PC 16:1_18:1

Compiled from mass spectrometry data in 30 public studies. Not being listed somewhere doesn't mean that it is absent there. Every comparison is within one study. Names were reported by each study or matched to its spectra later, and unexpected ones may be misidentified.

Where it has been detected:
- MDA-MB-231 cells (Homo sapiens)	3 studies
- A549 cells (Homo sapiens)	2 studies
- MIA PaCa-2 cells (Homo sapiens)	2 studies
- Hep3B cells (Homo sapiens)	2 studies
- liver (Mus musculus)	2 studies
- 1771 cells (Canis lupus familiaris)	1 study
- 17CM98 cells (Canis lupus familiaris)	1 study
- Abram cells (Canis lupus familiaris)	1 study
- Angus cells (Canis lupus familiaris)	1 study
- Bliley cells (Canis lupus familiaris)	1 study
- C2 cells (Canis lupus familiaris)	1 study
- CML10C2 cells (Canis lupus familiaris)	1 study
- CML6M cells (Canis lupus familiaris)	1 study
- CMT12 cells (Canis lupus familiaris)	1 study
- CMT27 cells (Canis lupus familiaris)	1 study
- CTAC cells (Canis lupus familiaris)	1 study
- Cindy-HSA cells (Canis lupus familiaris)	1 study
- D17 cells (Canis lupus familiaris)	1 study
- DH82 cells (Canis lupus familiaris)	1 study
- Den-HSA cells (Canis lupus familiaris)	1 study
- Gracie cells (Canis lupus familiaris)	1 study
- HMPOS cells (Canis lupus familiaris)	1 study
- Jones cells (Canis lupus familiaris)	1 study
- Kinsey cells (Canis lupus familiaris)	1 study
- McKinley cells (Canis lupus familiaris)	1 study
- Moresco cells (Canis lupus familiaris)	1 study
- Nike cells (Canis lupus familiaris)	1 study
- OS24 cells (Canis lupus familiaris)	1 study
- OSA8 cells (Canis lupus familiaris)	1 study
- PARKS cells (Canis lupus familiaris)	1 study
- SB cells (Canis lupus familiaris)	1 study
- STSA-1 cells (Canis lupus familiaris)	1 study
- Tyler1 cells (Canis lupus familiaris)	1 study
- Tyler2 cells (Canis lupus familiaris)	1 study
- Yamane cells (Canis lupus familiaris)	1 study
- HEK293 cells (Homo sapiens)	1 study
- tongue (Homo sapiens)	1 study
- subcutaneous adipose tissue (Homo sapiens)	1 study
- visceral adipose tissue (Homo sapiens)	1 study
- bone (Homo sapiens)	1 study
- A375 cells (Homo sapiens)	1 study
- A549 cells (Homo sapiens with Rickettsia parkeri)	1 study
- HCT116 spheroids (Homo sapiens)	1 study
- HT-29 spheroids (Homo sapiens)	1 study
- U2OS cells (Homo sapiens)	1 study
- MCF-7 cells (Homo sapiens)	1 study
- T-47D cells (Homo sapiens)	1 study
- PANC-1 cells (Homo sapiens)	1 study
- RCC4 cells (Homo sapiens)	1 study
- adipocyte spheroids (Homo sapiens)	1 study
- liver (Macaca fascicularis)	1 study
- blood serum (Macaca fascicularis)	1 study
- hepatic portal vein serum (Macaca fascicularis)	1 study
- C2C12 cells (Mus musculus)	1 study
- white adipose tissue (Mus musculus)	1 study
- skeletal muscle (Mus musculus)	1 study
- skin (Mus musculus)	1 study
- embryonic fibroblasts (Mus musculus)	1 study
- KPC cells (Mus musculus)	1 study
- NIH-3T3 cells (Mus musculus)	1 study
- CD8+ T cells (Mus musculus)	1 study
- mPDAC1 cells (Mus musculus)	1 study
- pancreatic cancer cells (Mus musculus)	1 study
- cultured cells (Mycoplasma mycoides)	1 study
- optic chiasm (Xenopus laevis)	1 study
- optic tectum (Xenopus laevis)	1 study

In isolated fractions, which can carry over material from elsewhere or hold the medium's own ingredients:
- endothelial cells, extracellular vesicles (Mus musculus)	1 study
- NIH-3T3 cells, nucleus (Mus musculus)	1 study
- NIH-3T3 cells, membranes (Mus musculus)	1 study

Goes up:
- chronic 10% CCl4 vs olive oil control — liver of adult male mice — 2.4× (n=6)
- Zeb1 stable knockdown vs shCtrl control — human MDA-MB-231 breast cancer cells — 3.2× (n=9)
- lipid-depleted vs lipid-replete serum, in RPMI — KrasG12D; Trp53-null mouse pancreatic ductal adenocarcinoma cells (mPDAC1) cultured in RPMI-1640 — 4.5× (n=3)
- lipid-depleted vs lipid-replete serum, in TIFM — KrasG12D; Trp53-null mouse pancreatic ductal adenocarcinoma cells (mPDAC1) cultured in TIFM — 2.4× (n=3)

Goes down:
- Scd1-defective (Scd1 ab-2J) vs wild type — liver of 6-week-old male C57BL/6J mice — 22× (n=5)
- giredestrant (7 days) vs DMSO — human MCF-7 breast cancer cells — 1.9× (n=4)
- giredestrant (14 days) vs DMSO — human MCF-7 breast cancer cells — 1.9× (n=4)
- giredestrant (1 nM, 7 days) vs DMSO — human MCF-7 breast cancer cells — 1.7× (n=4)
- giredestrant plus palbociclib (7 days) vs DMSO — human MCF-7 breast cancer cells — 2.3× (n=4)
- alpha-eleostearic acid (50 uM, 24 h) vs vehicle, in RPMI — mouse pancreatic ductal adenocarcinoma mPDAC1 cells cultured in RPMI — 1.5× (n=3)
- valinomycin (10 µM, 48 h) vs vehicle — (peri)nuclear fraction of mouse NIH-3T3 fibroblasts — 1.5× (n=3)
- Scd1-defective (Scd1 ab-2J) vs wild type — hind leg skeletal muscle of 6-week-old male C57BL/6J mice — 5.6× (n=5)
- Scd1-defective (Scd1 ab-2J) vs wild type — skin of 6-week-old male C57BL/6J mice — 2.7× (n=5)
- dimerizer (24 h) vs untreated — human U2OS osteosarcoma cells expressing Dmr-PERK — 1.7× (n=3)
- Scd1-defective (Scd1 ab-2J) vs wild type — white abdominal fat of 6-week-old male C57BL/6J mice — 17× (n=5)